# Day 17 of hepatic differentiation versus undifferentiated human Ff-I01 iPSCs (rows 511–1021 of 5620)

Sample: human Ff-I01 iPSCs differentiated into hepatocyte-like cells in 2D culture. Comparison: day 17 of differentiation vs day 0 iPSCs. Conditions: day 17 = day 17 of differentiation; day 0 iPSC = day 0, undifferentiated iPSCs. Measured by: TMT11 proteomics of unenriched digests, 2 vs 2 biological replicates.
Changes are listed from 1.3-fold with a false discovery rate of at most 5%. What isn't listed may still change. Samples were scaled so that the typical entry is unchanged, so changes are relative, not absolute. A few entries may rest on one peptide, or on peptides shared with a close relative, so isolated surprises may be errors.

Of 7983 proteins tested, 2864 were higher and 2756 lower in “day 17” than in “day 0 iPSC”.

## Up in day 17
symbol,factor,q
STX12,19-fold,7e-05
IGF2,19-fold,0.0002
RRBP1,19-fold,6e-05
CTSH,19-fold,0.0001
ASPH,19-fold,6e-05
SEMA4G,19-fold,0.003
PROS1,19-fold,0.0002
SNTB1,19-fold,6e-05
BST1,19-fold,0.0001
RETSAT,19-fold,7e-05
VIL1,19-fold,6e-05
PLEKHG6,19-fold,0.002
AGMAT,19-fold,0.0001
ALDH1A1,19-fold,0.0001
SLC25A44,19-fold,0.0002
MYL4,19-fold,0.005
SORBS2,18-fold,7e-05
YIPF5,18-fold,0.0005
ST3GAL6,18-fold,0.0002
STX3,18-fold,0.0001
TMEM175,18-fold,0.001
HACD2,18-fold,0.0002
F2RL1,18-fold,0.0002
CMTM4,17-fold,0.0003
METTL7A,17-fold,7e-05
CREB3L3,17-fold,0.0002
SPPL2A,17-fold,0.002
KIFC3,17-fold,0.02
TMEM37,17-fold,0.0006
CCDC126,17-fold,0.0008
ENTPD7,17-fold,0.0007
SERPINA3,17-fold,0.0005
CYB5A,17-fold,6e-05
PRXL2A,17-fold,6e-05
GGCX,17-fold,7e-05
RHOF,17-fold,0.0001
NIPSNAP3A,17-fold,0.0001
GLUD2,17-fold,0.003
GSTK1,17-fold,6e-05
B4GALT5,17-fold,0.0001
ATP9A,17-fold,0.0002
TECR,17-fold,6e-05
PTPRM,17-fold,0.0001
KLK6,17-fold,0.0007
OCLN,17-fold,7e-05
PROC,16-fold,0.001
AK3,16-fold,7e-05
ACOX1,16-fold,6e-05
EGFLAM,16-fold,8e-05
BPNT2,16-fold,7e-05
SCAMP2,16-fold,8e-05
RAB11FIP3,16-fold,0.0001
ITGA3,16-fold,0.0001
BET1L,16-fold,0.0002
P4HA2,16-fold,8e-05
MTCL2,16-fold,0.0003
PLEC,16-fold,6e-05
MYOF,16-fold,0.0002
YPEL2,16-fold,0.001
ARSE,16-fold,8e-05
TMCO3,16-fold,0.0002
CYP3A7,16-fold,0.0008
SPINT1,16-fold,7e-05
TPST1,16-fold,9e-05
BTN2A1,16-fold,0.0001
LAMP2,16-fold,0.0001
ARSA,15-fold,8e-05
MAN1A2,15-fold,8e-05
ESPN,15-fold,0.003
SIGIRR,15-fold,0.0005
SCARB2,15-fold,6e-05
OAF,15-fold,0.0009
EDEM1,15-fold,0.0006
DAGLA,15-fold,0.001
LPCAT3,15-fold,0.0001
TOR1AIP2,15-fold,0.0001
SLC22A3,15-fold,0.0009
BCAM,15-fold,9e-05
TMEM245,15-fold,8e-05
ACAA2,15-fold,6e-05
ITGA5,15-fold,8e-05
LOX,15-fold,0.001
CORO2A,15-fold,7e-05
DHCR24,15-fold,7e-05
TXNDC11,15-fold,0.0006
SLC25A1,15-fold,7e-05
SEMA3B,15-fold,0.0002
SGMS1,15-fold,0.0004
PCYOX1,15-fold,6e-05
CNTRL,15-fold,0.0001
AQP3,15-fold,0.0006
SIDT2,15-fold,0.0003
SLC36A1,15-fold,0.0008
TGOLN2,15-fold,0.0001
ECHS1,14-fold,6e-05
BCAP31,14-fold,7e-05
TBC1D10A,14-fold,0.0001
SDHAF1,14-fold,0.0005
IDUA,14-fold,0.0002
SCD,14-fold,0.0002
TMEM63A,14-fold,0.0001
LACTB,14-fold,7e-05
OAT,14-fold,6e-05
SLC25A16,14-fold,0.0005
ACOT1,14-fold,6e-05
KRT19,14-fold,6e-05
SLC27A2,14-fold,0.0001
CTSD,14-fold,6e-05
FDX1,14-fold,0.0001
LCP1,14-fold,6e-05
MICAL2,14-fold,9e-05
AMACR,14-fold,0.0002
RAP1A,14-fold,8e-05
SEC61G,14-fold,0.0002
STT3A,14-fold,7e-05
TCIRG1,14-fold,0.0003
DSC2,14-fold,7e-05
CERS2,14-fold,0.0001
MAN2A2,14-fold,0.007
MGST1,14-fold,7e-05
POR,14-fold,6e-05
GNG12,14-fold,0.0001
RND3,14-fold,0.0001
MYO6,14-fold,0.0002
SYNGR1,14-fold,0.0003
GGH,14-fold,7e-05
HM13,13-fold,7e-05
CA2,13-fold,0.0003
LMF1,13-fold,0.0005
DCBLD1,13-fold,0.002
ATP6V0A1,13-fold,7e-05
PROM1,13-fold,7e-05
FOLR1,13-fold,0.0001
ASAH1,13-fold,8e-05
PGRMC2,13-fold,7e-05
ADGRL3,13-fold,0.03
TMEM135,13-fold,0.0001
TRAM1,13-fold,0.0003
C1S,13-fold,0.0004
ST6GAL1,13-fold,0.0001
PKP3,13-fold,0.0006
STIM1,13-fold,0.0001
INSR,13-fold,0.0001
COL4A1,13-fold,0.003
GPD1,13-fold,0.0001
SLC7A6,13-fold,0.002
KANK4,13-fold,0.0004
GLYCTK,13-fold,0.0002
ARLN,13-fold,0.0009
SLC37A4,13-fold,0.0001
HMGCL,13-fold,7e-05
TAFA4,13-fold,0.0005
ACAD11,13-fold,8e-05
CFH,13-fold,0.001
GPRC5C,13-fold,0.0003
INTS6L,13-fold,0.001
YIF1A,13-fold,0.0002
PTP4A1,13-fold,0.0002
IL6ST,13-fold,0.0002
GLRX5,13-fold,7e-05
LMO7,12-fold,0.0001
ACSF2,12-fold,8e-05
ITFG1,12-fold,0.0002
LYSMD3,12-fold,0.0001
DLK1,12-fold,0.002
CHCHD7,12-fold,0.0004
SMIM7,12-fold,0.0008
SUCLG2,12-fold,8e-05
ANTXR2,12-fold,0.0002
SLC3A2,12-fold,9e-05
FUCA2,12-fold,8e-05
RER1,12-fold,8e-05
GDF15,12-fold,0.002
TNC,12-fold,0.001
LRRC4B,12-fold,0.0001
MGAT1,12-fold,8e-05
RMND1,12-fold,8e-05
LRRC59,12-fold,7e-05
GPT2,12-fold,8e-05
NHLRC3,12-fold,0.0002
ACOT2,12-fold,0.001
TPRN,12-fold,0.0002
MIPOL1,12-fold,0.0002
DECR2,12-fold,8e-05
MET,12-fold,0.0005
MCEE,12-fold,0.0001
ETFDH,12-fold,7e-05
DSP,12-fold,6e-05
EPHX1,12-fold,7e-05
IKBIP,12-fold,0.0001
GBA1,12-fold,7e-05
ADARB1,12-fold,0.0001
ZNF800,12-fold,0.0007
SEC61A1,12-fold,7e-05
CYB5R3,12-fold,7e-05
NAGPA,11-fold,0.0002
KRT8,11-fold,7e-05
DIO3,11-fold,0.002
MMAA,11-fold,0.0001
SLC7A5,11-fold,0.0002
LNPEP,11-fold,0.0001
ACAT1,11-fold,7e-05
CD63,11-fold,0.0001
PLXNA3,11-fold,0.0002
TRIQK,11-fold,0.0003
CHCHD10,11-fold,0.0007
CLN5,11-fold,8e-05
DPYS,11-fold,0.0003
GLB1,11-fold,7e-05
CEMIP2,11-fold,7e-05
SUCLG1,11-fold,7e-05
DLAT,11-fold,7e-05
FILIP1L,11-fold,0.009
KIAA2013,11-fold,9e-05
ABCC10,11-fold,0.0004
ACP2,11-fold,9e-05
NPC1,11-fold,7e-05
APOE,11-fold,7e-05
PIGN,11-fold,0.0003
SPRYD7,11-fold,0.0002
SYNGR2,11-fold,0.0001
C2orf72,11-fold,9e-05
ATP5IF1,11-fold,0.0001
TRPM7,11-fold,0.0002
TMEM88,11-fold,0.006
ETFA,11-fold,7e-05
SYVN1,11-fold,0.001
SLC16A2,11-fold,0.0009
CTSZ,11-fold,7e-05
SLC38A10,11-fold,0.0001
RNF170,11-fold,0.0003
EPCAM,11-fold,8e-05
APOC4-APOC2,11-fold,8e-05
MVP,11-fold,0.0002
NUDT8,11-fold,0.0002
SLC16A10,11-fold,0.0007
TMEM200B,11-fold,0.002
CHPT1,11-fold,0.002
SEC22B,11-fold,8e-05
FTL,11-fold,0.0001
ERGIC1,11-fold,8e-05
MYDGF,11-fold,8e-05
PURA,11-fold,0.0001
SCARF2,11-fold,0.0003
PPIB,11-fold,7e-05
HSPA5,11-fold,7e-05
TMEM63B,11-fold,0.0001
GBP2,11-fold,0.002
TEX264,11-fold,0.0001
PLCD3,11-fold,0.0003
ALG5,11-fold,0.0001
ABCD1,11-fold,0.0002
HABP2,10-fold,0.001
RHBDF1,10-fold,0.0004
UGT3A1,10-fold,0.0002
ACSS3,10-fold,7e-05

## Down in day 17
gene,factor,q
PTMA,9.8-fold,0.0002
PSME3,9.8-fold,8e-05
ARMC9,9.8-fold,0.0002
USP48,9.7-fold,0.0002
ORAOV1,9.7-fold,0.004
SLC4A7,9.7-fold,0.0002
GNAO1,9.6-fold,0.001
KIAA0101,9.6-fold,0.0002
GPR75-ASB3,9.6-fold,0.001
DYNC2LI1,9.6-fold,0.002
IPO11,9.6-fold,0.0002
ANTXR1,9.6-fold,0.007
NACA,9.6-fold,0.0001
RAD51AP1,9.6-fold,0.001
SIRT1,9.5-fold,0.0002
FHL2,9.5-fold,0.0002
TARS1,9.5-fold,0.0001
METTL1,9.5-fold,0.0003
ITPK1,9.5-fold,0.0002
DPYSL2,9.5-fold,0.0001
RNASEH2B,9.5-fold,0.0005
XPO1,9.4-fold,7e-05
SH3BGR,9.4-fold,0.0009
HSP90AB1,9.4-fold,8e-05
CDCA5,9.4-fold,0.001
KCTD15,9.3-fold,0.0006
CAMKMT,9.3-fold,0.001
ADSS2,9.3-fold,0.002
RAN,9.3-fold,0.0001
UBL7,9.3-fold,0.0007
GTPBP1,9.3-fold,0.0001
PFKM,9.2-fold,8e-05
PPM1G,9.2-fold,8e-05
KIF20A,9.2-fold,0.0005
AAMP,9.2-fold,0.0002
TTLL12,9.2-fold,0.0001
PFN2,9.1-fold,8e-05
DCPS,9.1-fold,0.0001
RMI1,9.1-fold,0.002
INPP5B,9-fold,0.0008
GINS1,9-fold,0.0004
CFAP298,9-fold,0.002
PRIM2,9-fold,0.0006
STK4,9-fold,0.0004
NUDCD2,9-fold,0.0002
LRIG1,9-fold,0.0006
ASNS,9-fold,9e-05
PPAT,9-fold,8e-05
CBX2,8.9-fold,0.0003
DPYSL4,8.9-fold,0.0003
NAF1,8.9-fold,0.0005
WDR4,8.9-fold,0.0004
PPP1R14B,8.9-fold,0.001
NT5DC1,8.9-fold,0.0001
LAGE3,8.9-fold,0.0007
TNPO3,8.8-fold,0.0001
NAE1,8.8-fold,0.0001
CBL,8.8-fold,0.0001
GLMN,8.8-fold,0.0004
HAUS1,8.7-fold,0.0002
HMGB3,8.7-fold,9e-05
PSAT1,8.7-fold,7e-05
ZNF268,8.7-fold,0.002
MKI67,8.6-fold,8e-05
PSMG4,8.6-fold,0.0004
IFT27,8.6-fold,0.0002
DCTPP1,8.6-fold,0.0003
EIF2AK4,8.6-fold,0.0001
SKA3,8.6-fold,0.0003
SUPT16H,8.6-fold,8e-05
NAA50,8.5-fold,0.0001
NDRG4,8.5-fold,0.001
MLH1,8.5-fold,0.0007
TIMELESS,8.5-fold,0.0003
ZNF195,8.4-fold,0.002
IPO9,8.4-fold,0.0001
TSEN2,8.4-fold,0.004
PDCD5,8.4-fold,0.0002
ARL2,8.4-fold,0.0001
MAP1B,8.3-fold,0.0002
CTPS1,8.3-fold,0.0002
NUDT11,8.3-fold,0.0001
METTL5,8.3-fold,0.0002
IMPA1,8.2-fold,0.0001
PRKAR2B,8.2-fold,0.0003
CAMKV,8.2-fold,0.004
CKAP2,8.2-fold,0.003
NUDT3,8.1-fold,0.0007
SSRP1,8.1-fold,0.0001
ZNF121,8.1-fold,0.001
DHPS,8.1-fold,0.0002
MAT2B,8-fold,0.0001
ANP32A,8-fold,0.0001
LTV1,8-fold,0.0002
CARM1,8-fold,0.0001
KIF15,7.9-fold,0.0009
CADM2,7.9-fold,0.001
NAA15,7.9-fold,0.0001
PRPSAP2,7.9-fold,0.0001
TUBAL3,7.9-fold,0.0007
HPF1,7.9-fold,0.0003
ILRUN,7.9-fold,0.0005
SPC25,7.9-fold,0.003
GPN1,7.9-fold,0.0003
YWHAQ,7.9-fold,0.0001
IQCB1,7.9-fold,0.0008
PRPS2,7.9-fold,0.0002
OGFOD1,7.9-fold,0.0001
RPAIN,7.9-fold,0.0006
TIGAR,7.8-fold,0.0002
UBLCP1,7.8-fold,0.0002
MEA1,7.8-fold,0.0005
SSB,7.8-fold,8e-05
RNASEH2C,7.8-fold,0.0007
PSME3IP1,7.8-fold,0.0003
OLFM2,7.8-fold,0.004
PRPSAP1,7.8-fold,0.0009
SH3BGRL,7.7-fold,0.0001
LDHA,7.7-fold,0.0007
ZSWIM9,7.7-fold,0.05
TOMM34,7.7-fold,0.0002
ARAP3,7.7-fold,0.0009
PTGES3,7.6-fold,8e-05
RIC8B,7.6-fold,0.002
BUB1,7.6-fold,0.004
PHAX,7.6-fold,0.0002
PSIP1,7.6-fold,0.0001
PSMG2,7.5-fold,0.0006
HSPA2,7.5-fold,0.0003
NCDN,7.5-fold,0.0003
IMPDH2,7.5-fold,0.0001
CASP2,7.5-fold,0.003
INCENP,7.5-fold,0.01
UBA2,7.5-fold,0.0001
SNUPN,7.5-fold,0.003
USP13,7.5-fold,0.0005
TTC1,7.4-fold,0.0001
HYPK,7.4-fold,0.0002
RPA3,7.4-fold,0.0002
ZWINT,7.4-fold,0.001
QSER1,7.4-fold,0.0003
IMPACT,7.4-fold,0.0004
SPAG7,7.3-fold,0.0002
RNF220,7.3-fold,0.0008
FKBP5,7.3-fold,0.0001
FKBP1B,7.3-fold,0.003
BRAT1,7.3-fold,0.0004
BROX,7.3-fold,0.002
MRNIP,7.3-fold,0.003
PSMG1,7.3-fold,0.0003
POU2F1,7.2-fold,0.0003
CASTOR2,7.2-fold,0.002
ITPA,7.2-fold,0.0004
TRMT112,7.2-fold,0.0003
PGAM1,7.2-fold,0.0001
APBA2,7.2-fold,0.004
HASPIN,7.2-fold,0.006
SAE1,7.1-fold,0.0001
CENPK,7.1-fold,0.0009
BTF3,7.1-fold,0.0001
SFRP1,7.1-fold,0.0002
UBA3,7.1-fold,0.0001
FANCD2,7.1-fold,0.0002
BST2,7.1-fold,0.0005
GPN3,7.1-fold,0.0009
UCK2,7.1-fold,0.0003
DCLK1,7-fold,0.0008
KIF14,7-fold,0.002
HSPH1,7-fold,9e-05
TUBB,7-fold,0.0001
TKT,7-fold,0.0004
TRNAU1AP,7-fold,0.0006
RRM2B,7-fold,0.0005
ATXN3,7-fold,0.01
LRRC40,6.9-fold,0.0002
SSNA1,6.9-fold,0.0005
CKS1B,6.9-fold,0.001
VRTN,6.9-fold,0.0002
OGA,6.9-fold,0.0002
GLRX3,6.9-fold,0.0002
YARS1,6.9-fold,9e-05
ZBED5,6.9-fold,0.004
SZRD1,6.9-fold,0.002
GABPA,6.9-fold,0.0003
PTGR2,6.9-fold,0.0002
FTO,6.8-fold,0.0001
DNAJC7,6.8-fold,0.0001
ZNF738,6.8-fold,0.003
NOPCHAP1,6.8-fold,0.004
EIF5A,6.8-fold,0.0001
SET,6.8-fold,0.0007
DPYSL3,6.8-fold,9e-05
RBPMS,6.8-fold,0.0001
CEP97,6.8-fold,0.007
CHAF1A,6.8-fold,0.0004
CBS,6.8-fold,0.0002
FAF1,6.8-fold,0.0002
DNAAF5,6.8-fold,0.001
PREP,6.8-fold,0.0002
YBX2,6.8-fold,0.0005
AURKA,6.8-fold,0.0006
BCCIP,6.7-fold,0.0002
RPRD1A,6.7-fold,0.0004
GEMIN4,6.7-fold,0.0002
TCEA1,6.7-fold,0.0001
PANK1,6.7-fold,0.001
LARS1,6.7-fold,9e-05
MTMR2,6.7-fold,0.0006
RBM12,6.7-fold,0.0001
EYA3,6.7-fold,0.001
EIF1AD,6.7-fold,0.0004
NUSAP1,6.6-fold,0.0005
LMO4,6.6-fold,0.002
HN1L,6.6-fold,0.0004
CDC7,6.6-fold,0.01
XPO7,6.6-fold,0.0001
PRMT1,6.6-fold,9e-05
GABARAPL2,6.6-fold,0.0004
MT-ND1,6.6-fold,0.004
WARS1,6.6-fold,0.0001
KIF18A,6.6-fold,0.004
COPS8,6.6-fold,0.0004
SMYD3,6.6-fold,0.003
R3HDM2,6.6-fold,0.007
STAT5B,6.5-fold,0.0002
HAUS4,6.5-fold,0.0004
NCAPG2,6.5-fold,0.0007
RANBP1,6.5-fold,0.0001
GPATCH4,6.5-fold,0.0002
PHF6,6.5-fold,0.0001
KIF5C,6.5-fold,0.001
AFM,6.5-fold,0.0003
TTC9,6.5-fold,0.002
EXO1,6.5-fold,0.007
TBC1D4,6.5-fold,0.0003
THUMPD3,6.5-fold,0.0002
PPP6R3,6.5-fold,0.0001
UBE2D1,6.5-fold,0.0004
RFC3,6.4-fold,0.0002
JPT2,6.4-fold,0.0001
TAF1C,6.4-fold,0.0009
VCL,6.4-fold,0.0001
PPP5C,6.4-fold,0.0003
MAD2L2,6.4-fold,0.0007
ATG4B,6.4-fold,0.0003
UROD,6.4-fold,0.0002
PRPF40B,6.4-fold,0.001
TUBB8,6.4-fold,0.0002
CAND2,6.4-fold,0.007
GEMIN5,6.4-fold,0.0001
AIF1L,6.4-fold,0.0001
LDHB,6.3-fold,0.0002
CHN1,6.3-fold,0.005
NFYC,6.3-fold,0.0002
TTC4,6.3-fold,0.0002